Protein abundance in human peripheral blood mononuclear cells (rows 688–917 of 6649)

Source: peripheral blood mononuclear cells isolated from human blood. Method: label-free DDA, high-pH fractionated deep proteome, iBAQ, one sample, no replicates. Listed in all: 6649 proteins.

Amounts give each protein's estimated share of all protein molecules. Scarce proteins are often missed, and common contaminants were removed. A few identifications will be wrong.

| gene name | accession | protein | share (ppm) |
| --- | --- | --- | --- |
| PDCD10 | Q9BUL8 | Programmed cell death protein 10 | 210 |
| PARP1 | P09874 | Poly [ADP-ribose] polymerase 1 | 210 |
| ENDOD1 | O94919 | Endonuclease domain-containing 1 protein | 210 |
| STK24 | Q9Y6E0 | Serine/threonine-protein kinase 24 | 210 |
| APMAP | Q9HDC9 | Adipocyte plasma membrane-associated protein | 210 |
| PDAP1 | Q13442 | 28 kDa heat- and acid-stable phosphoprotein | 210 |
| ADH5 | P11766 | Alcohol dehydrogenase class-3 | 210 |
| LUC7L2 | Q9Y383 | Putative RNA-binding protein Luc7-like 2 | 210 |
| EVL | Q9UI08 | Ena/VASP-like protein | 210 |
| TBCB | Q99426 | Tubulin-folding cofactor B | 210 |
| PYGL | P06737 | Glycogen phosphorylase, liver form | 210 |
| ABI1 | Q8IZP0 | Abl interactor 1 | 210 |
| CCS | O14618 | Copper chaperone for superoxide dismutase | 210 |
| UBE2D2/UBE2D3 | P62837 | Ubiquitin-conjugating enzyme E2 D2 | 210 |
| SUCLG1 | P53597 | Succinate--CoA ligase [ADP/GDP-forming] subunit alpha, mitochondrial | 210 |
| HINT2 | Q9BX68 | Adenosine 5'-monophosphoramidase HINT2 | 210 |
| ITGAM | P11215 | Integrin alpha-M | 210 |
| SEPTIN9 | Q9UHD8 | Septin-9 | 200 |
| SKP1 | P63208 | S-phase kinase-associated protein 1 | 200 |
| PSMA4 | P25789 | Proteasome subunit alpha type-4 | 200 |
| CHMP4B | Q9H444 | Charged multivesicular body protein 4b | 200 |
| ACAT1 | P24752 | Acetyl-CoA acetyltransferase, mitochondrial | 200 |
| ELOB | Q15370 | Elongin-B | 200 |
| MOB1A/MOB1B | Q9H8S9 | MOB kinase activator 1A | 200 |
| RPA2 | P15927 | Replication protein A 32 kDa subunit | 200 |
| UFC1 | Q9Y3C8 | Ubiquitin-fold modifier-conjugating enzyme 1 | 200 |
| ATIC | P31939 | Bifunctional purine biosynthesis protein ATIC | 200 |
| ATP6V1A | P38606 | V-type proton ATPase catalytic subunit A | 200 |
| TNFAIP8 | O95379 | Tumor necrosis factor alpha-induced protein 8 | 200 |
| EIF3F | O00303 | Eukaryotic translation initiation factor 3 subunit F | 200 |
| IDH3A | P50213 | Isocitrate dehydrogenase [NAD] subunit alpha, mitochondrial | 200 |
| SNRPA1 | P09661 | U2 small nuclear ribonucleoprotein A' | 200 |
| TMEM43 | Q9BTV4 | Transmembrane protein 43 | 200 |
| NDUFA7 | O95182 | NADH dehydrogenase [ubiquinone] 1 alpha subcomplex subunit 7 | 200 |
| LAMTOR3 | Q9UHA4 | Ragulator complex protein LAMTOR3 | 200 |
| PSMB1 | P20618 | Proteasome subunit beta type-1 | 200 |
| CLINT1 | Q14677 | Clathrin interactor 1 | 200 |
| DCTN3 | O75935 | Dynactin subunit 3 | 200 |
| CAST | P20810 | Calpastatin | 200 |
| MESD | Q14696 | LRP chaperone MESD | 200 |
| CAPN2 | P17655 | Calpain-2 catalytic subunit | 200 |
| ESYT1 | Q9BSJ8 | Extended synaptotagmin-1 | 190 |
| PSAP | P07602 | Prosaposin | 190 |
| PCBP2 | Q15366 | Poly(rC)-binding protein 2 | 190 |
| AHSG | P02765 | Alpha-2-HS-glycoprotein | 190 |
| SNRPB2 | P08579 | U2 small nuclear ribonucleoprotein B'' | 190 |
| CORO7 | P57737 | Coronin-7 | 190 |
| ME2 | P23368 | NAD-dependent malic enzyme, mitochondrial | 190 |
| BTF3L4 | Q96K17 | Transcription factor BTF3 homolog 4 | 190 |
| ATP2A2 | P16615 | Sarcoplasmic/endoplasmic reticulum calcium ATPase 2 | 190 |
| BAX | Q07812 | Apoptosis regulator BAX | 190 |
| HNRNPUL2 | Q1KMD3 | Heterogeneous nuclear ribonucleoprotein U-like protein 2 | 190 |
| GSTM1 | P09488 | Glutathione S-transferase Mu 1 | 190 |
| AHCY | P23526 | Adenosylhomocysteinase | 190 |
| SERPINB9 | P50453 | Serpin B9 | 190 |
| EIF4H | Q15056 | Eukaryotic translation initiation factor 4H | 190 |
| BLVRA | P53004 | Biliverdin reductase A | 190 |
| MAPK14 | Q16539 | Mitogen-activated protein kinase 14 | 190 |
| AK1 | P00568 | Adenylate kinase isoenzyme 1 | 190 |
| ACADVL | P49748 | Very long-chain specific acyl-CoA dehydrogenase, mitochondrial | 190 |
| SPTAN1 | Q13813 | Spectrin alpha chain, non-erythrocytic 1 | 190 |
| TMPO | P42166 | Lamina-associated polypeptide 2, isoform alpha | 190 |
| CD14 | P08571 | Monocyte differentiation antigen CD14 | 190 |
| RTCB | Q9Y3I0 | RNA-splicing ligase RtcB homolog | 190 |
| VWF | P04275 | von Willebrand factor | 190 |
| HEBP2 | Q9Y5Z4 | Heme-binding protein 2 | 190 |
| GNA13 | Q14344 | Guanine nucleotide-binding protein subunit alpha-13 | 190 |
| TSPAN33 | Q86UF1 | Tetraspanin-33 | 190 |
| MLEC | Q14165 | Malectin | 190 |
| NUCB2 | P80303 | Nucleobindin-2 | 190 |
| RAB32 | Q13637 | Ras-related protein Rab-32 | 190 |
| HNRNPH3 | P31942 | Heterogeneous nuclear ribonucleoprotein H3 | 190 |
| UQCRFS1/UQCRFS1P1 | P47985 | Cytochrome b-c1 complex subunit Rieske, mitochondrial | 190 |
| ENO2 | P09104 | Gamma-enolase | 190 |
| NPEPPS | P55786 | Puromycin-sensitive aminopeptidase | 190 |
| VPS4B | O75351 | Vacuolar protein sorting-associated protein 4B | 190 |
| U2AF2 | P26368 | Splicing factor U2AF 65 kDa subunit | 190 |
| ATOX1 | O00244 | Copper transport protein ATOX1 | 190 |
| SACM1L | Q9NTJ5 | Phosphatidylinositol-3-phosphatase SAC1 | 190 |
| YARS1 | P54577 | Tyrosine--tRNA ligase, cytoplasmic | 190 |
| BRK1 | Q8WUW1 | Protein BRICK1 | 190 |
| HYOU1 | Q9Y4L1 | Hypoxia up-regulated protein 1 | 180 |
| PSMD9 | O00233 | 26S proteasome non-ATPase regulatory subunit 9 | 180 |
| GABARAP/GABARAPL1 | O95166 | Gamma-aminobutyric acid receptor-associated protein | 180 |
| TMED9 | Q9BVK6 | Transmembrane emp24 domain-containing protein 9 | 180 |
| AIP | O00170 | AH receptor-interacting protein | 180 |
| RPS15 | P62841 | Small ribosomal subunit protein uS19 | 180 |
| MAPRE2 | Q15555 | Microtubule-associated protein RP/EB family member 2 | 180 |
| STX11 | O75558 | Syntaxin-11 | 180 |
| PGRMC2 | O15173 | Membrane-associated progesterone receptor component 2 | 180 |
| RAP2C | Q9Y3L5 | Ras-related protein Rap-2c | 180 |
| LYPLA1 | O75608 | Acyl-protein thioesterase 1 | 180 |
| CD84 | Q9UIB8 | SLAM family member 5 | 180 |
| ATP5PF | P18859 | ATP synthase peripheral stalk subunit F6, mitochondrial | 180 |
| NDUFB4 | O95168 | NADH dehydrogenase [ubiquinone] 1 beta subcomplex subunit 4 | 180 |
| SASH3 | O75995 | SAM and SH3 domain-containing protein 3 | 180 |
| PPP3R1 | P63098 | Calcineurin subunit B type 1 | 180 |
| DMTN | Q08495 | Dematin | 180 |
| LMNA | P02545 | Prelamin-A/C | 180 |
| RPS16 | P62249 | Small ribosomal subunit protein uS9 | 180 |
| KHSRP | Q92945 | Far upstream element-binding protein 2 | 180 |
| CNST | Q6PJW8 | Consortin | 180 |
| DARS1 | P14868 | Aspartate--tRNA ligase, cytoplasmic | 180 |
| IMPDH2 | P12268 | Inosine-5'-monophosphate dehydrogenase 2 | 180 |
| SEC61B | P60468 | Protein transport protein Sec61 subunit beta | 180 |
| PEA15 | Q15121 | Astrocytic phosphoprotein PEA-15 | 180 |
| AKR7A2 | O43488 | Aflatoxin B1 aldehyde reductase member 2 | 180 |
| ATP6V1E1 | P36543 | V-type proton ATPase subunit E 1 | 180 |
| PTGS1 | P23219 | Prostaglandin G/H synthase 1 | 180 |
| RAB8B | Q92930 | Ras-related protein Rab-8B | 180 |
| ATP6V1G1 | O75348 | V-type proton ATPase subunit G 1 | 170 |
| PLEC | Q15149 | Plectin | 170 |
| GLRX3 | O76003 | Glutaredoxin-3 | 170 |
| CSK | P41240 | Tyrosine-protein kinase CSK | 170 |
| LSM8 | O95777 | U6 snRNA-associated Sm-like protein LSm8 | 170 |
| RPL31 | P62899 | Large ribosomal subunit protein eL31 | 170 |
| GNB2 | P62879 | Guanine nucleotide-binding protein G(I)/G(S)/G(T) subunit beta-2 | 170 |
| PFDN1 | O60925 | Prefoldin subunit 1 | 170 |
| MATR3 | P43243 | Matrin-3 | 170 |
| NUDT21 | O43809 | Cleavage and polyadenylation specificity factor subunit 5 | 170 |
| S100P | P25815 | Protein S100-P | 170 |
| EIF1AY/EIF1AX | O14602 | Eukaryotic translation initiation factor 1A, Y-chromosomal | 170 |
| ILF2 | Q12905 | Interleukin enhancer-binding factor 2 | 170 |
| MVP | Q14764 | Major vault protein | 170 |
| NSFL1C | Q9UNZ2 | NSFL1 cofactor p47 | 170 |
| ACTR1A | P61163 | Alpha-centractin | 170 |
| LHFPL2 | Q6ZUX7 | LHFPL tetraspan subfamily member 2 protein | 170 |
| STK4 | Q13043 | Serine/threonine-protein kinase 4 | 170 |
| SH3GLB2 | Q9NR46 | Endophilin-B2 | 170 |
| DHX9 | Q08211 | ATP-dependent RNA helicase A | 170 |
| ARPC5L | Q9BPX5 | Actin-related protein 2/3 complex subunit 5-like protein | 170 |
| PSMD7 | P51665 | 26S proteasome non-ATPase regulatory subunit 7 | 170 |
| ACLY | P53396 | ATP-citrate synthase | 170 |
| WBP2 | Q969T9 | WW domain-binding protein 2 | 170 |
| LAMTOR1 | Q6IAA8 | Ragulator complex protein LAMTOR1 | 170 |
| TPM2 | P07951 | Tropomyosin beta chain | 170 |
| CD74 | P04233 | HLA class II histocompatibility antigen gamma chain | 170 |
| COPE | O14579 | Coatomer subunit epsilon | 170 |
| GOT2 | P00505 | Aspartate aminotransferase, mitochondrial | 170 |
| JAM3 | Q9BX67 | Junctional adhesion molecule C | 170 |
| PCNP | Q8WW12 | PEST proteolytic signal-containing nuclear protein | 170 |
| PDE5A | O76074 | cGMP-specific 3',5'-cyclic phosphodiesterase | 170 |
| HNRNPDL | O14979 | Heterogeneous nuclear ribonucleoprotein D-like | 170 |
| EIF2S3/EIF2S3B | P41091 | Eukaryotic translation initiation factor 2 subunit 3 | 170 |
| NDUFAB1 | O14561 | Acyl carrier protein, mitochondrial | 170 |
| NDUFA2 | O43678 | NADH dehydrogenase [ubiquinone] 1 alpha subcomplex subunit 2 | 170 |
| NOP56 | O00567 | Nucleolar protein 56 | 160 |
| NUDC | Q9Y266 | Nuclear migration protein nudC | 160 |
| AKR1A1 | P14550 | Aldo-keto reductase family 1 member A1 | 160 |
| EIF3J | O75822 | Eukaryotic translation initiation factor 3 subunit J | 160 |
| RPL13A/RPL13AP3 | P40429 | Large ribosomal subunit protein uL13 | 160 |
| GET3 | O43681 | ATPase GET3 | 160 |
| CD3E | P07766 | T-cell surface glycoprotein CD3 epsilon chain | 160 |
| CISD2 | Q8N5K1 | CDGSH iron-sulfur domain-containing protein 2 | 160 |
| EIF2S1 | P05198 | Eukaryotic translation initiation factor 2 subunit 1 | 160 |
| RARRES2 | Q99969 | Retinoic acid receptor responder protein 2 | 160 |
| LAMTOR5 | O43504 | Ragulator complex protein LAMTOR5 | 160 |
| KARS1 | Q15046 | Lysine--tRNA ligase | 160 |
| SNX3 | O60493 | Sorting nexin-3 | 160 |
| ATP1B3 | P54709 | Sodium/potassium-transporting ATPase subunit beta-3 | 160 |
| MTDH | Q86UE4 | Protein LYRIC | 160 |
| NDUFB1 | O75438 | NADH dehydrogenase [ubiquinone] 1 beta subcomplex subunit 1 | 160 |
| DCPS | Q96C86 | m7GpppX diphosphatase | 160 |
| SLC25A3 | Q00325 | Solute carrier family 25 member 3 | 160 |
| BASP1 | P80723 | Brain acid soluble protein 1 | 160 |
| JPT1 | Q9UK76 | Jupiter microtubule associated homolog 1 | 160 |
| TRIM28 | Q13263 | Transcription intermediary factor 1-beta | 160 |
| CTSZ | Q9UBR2 | Cathepsin Z | 160 |
| PPIL3 | Q9H2H8 | Peptidyl-prolyl cis-trans isomerase-like 3 | 160 |
| SYTL4 | Q96C24 | Synaptotagmin-like protein 4 | 160 |
| ASAH1 | Q13510 | Acid ceramidase | 160 |
| CD3D | P04234 | T-cell surface glycoprotein CD3 delta chain | 160 |
| CYBB | P04839 | NADPH oxidase 2 | 160 |
| ARRB1 | P49407 | Beta-arrestin-1 | 160 |
| CPPED1 | Q9BRF8 | Serine/threonine-protein phosphatase CPPED1 | 160 |
| NAGK | Q9UJ70 | N-acetyl-D-glucosamine kinase | 160 |
| SPCS2 | Q15005 | Signal peptidase complex subunit 2 | 160 |
| DLD | P09622 | Dihydrolipoyl dehydrogenase, mitochondrial | 160 |
| USP5 | P45974 | Ubiquitin carboxyl-terminal hydrolase 5 | 160 |
| GZMK | P49863 | Granzyme K | 160 |
| UBE2K | P61086 | Ubiquitin-conjugating enzyme E2 K | 160 |
| PSMC1 | P62191 | 26S proteasome regulatory subunit 4 | 160 |
| MYO1G | B0I1T2 | Unconventional myosin-Ig | 160 |
| PSMC4 | P43686 | 26S proteasome regulatory subunit 6B | 160 |
| RBMX | P38159 | RNA-binding motif protein, X chromosome | 150 |
| CPNE1 | Q99829 | Copine-1 | 150 |
| RGS18 | Q9NS28 | Regulator of G-protein signaling 18 | 150 |
| STAT1 | P42224 | Signal transducer and activator of transcription 1-alpha/beta | 150 |
| OLA1 | Q9NTK5 | Obg-like ATPase 1 | 150 |
| SLC35A4 | L0R6Q1 | SLC35A4 upstream open reading frame protein | 150 |
| PABPC1/PABPC3 | P11940 | Polyadenylate-binding protein 1 | 150 |
| CRYZ | Q08257 | Quinone oxidoreductase | 150 |
| EIF3L | Q9Y262 | Eukaryotic translation initiation factor 3 subunit L | 150 |
| CISD1 | Q9NZ45 | CDGSH iron-sulfur domain-containing protein 1 | 150 |
| SUCLG2 | Q96I99 | Succinate--CoA ligase [GDP-forming] subunit beta, mitochondrial | 150 |
| C11orf54 | Q9H0W9 | Ester hydrolase C11orf54 | 150 |
| DNM2 | P50570 | Dynamin-2 | 150 |
| SQOR | Q9Y6N5 | Sulfide:quinone oxidoreductase, mitochondrial | 150 |
| MDP1 | Q86V88 | Magnesium-dependent phosphatase 1 | 150 |
| RDH11 | Q8TC12 | Retinol dehydrogenase 11 | 150 |
| PAXX | Q9BUH6 | Protein PAXX | 150 |
| RUVBL1 | Q9Y265 | RuvB-like 1 | 150 |
| LIMD2 | Q9BT23 | LIM domain-containing protein 2 | 150 |
| PACSIN2 | Q9UNF0 | Protein kinase C and casein kinase substrate in neurons protein 2 | 150 |
| SNRNP70 | P08621 | U1 small nuclear ribonucleoprotein 70 kDa | 150 |
| PTP4A2 | Q12974 | Protein tyrosine phosphatase type IVA 2 | 150 |
| CREB1/ATF1/CREM | P16220 | Cyclic AMP-responsive element-binding protein 1 | 150 |
| CRLF3 | Q8IUI8 | Cytokine receptor-like factor 3 | 150 |
| GIMAP7 | Q8NHV1 | GTPase IMAP family member 7 | 150 |
| TIMP1 | P01033 | Metalloproteinase inhibitor 1 | 150 |
| CASP3 | P42574 | Caspase-3 | 150 |
| PSMA3 | P25788 | Proteasome subunit alpha type-3 | 150 |
| LSM4 | Q9Y4Z0 | U6 snRNA-associated Sm-like protein LSm4 | 150 |
| DDX1 | Q92499 | ATP-dependent RNA helicase DDX1 | 150 |
| EEF1B2 | P24534 | Elongation factor 1-beta | 150 |
| PPA2 | Q9H2U2 | Inorganic pyrophosphatase 2, mitochondrial | 150 |
| RBBP7 | Q16576 | Histone-binding protein RBBP7 | 150 |
| ACP1 | P24666 | Low molecular weight phosphotyrosine protein phosphatase | 150 |
| PSMD10 | O75832 | 26S proteasome non-ATPase regulatory subunit 10 | 150 |
| PFKL | P17858 | ATP-dependent 6-phosphofructokinase, liver type | 150 |
| ATL3 | Q6DD88 | Atlastin-3 | 150 |
| SPTBN1 | Q01082 | Spectrin beta chain, non-erythrocytic 1 | 150 |
| FMNL1 | O95466 | Formin-like protein 1 | 150 |
| PSMB3 | P49720 | Proteasome subunit beta type-3 | 150 |
| HSPA4 | P34932 | Heat shock 70 kDa protein 4 | 150 |
| SPCS3 | P61009 | Signal peptidase complex subunit 3 | 150 |
| LMAN1 | P49257 | Protein ERGIC-53 | 140 |
| ACADM | P11310 | Medium-chain specific acyl-CoA dehydrogenase, mitochondrial | 140 |
| NUCKS1 | Q9H1E3 | Nuclear ubiquitous casein and cyclin-dependent kinase substrate 1 | 140 |
| PBDC1 | Q9BVG4 | Protein PBDC1 | 140 |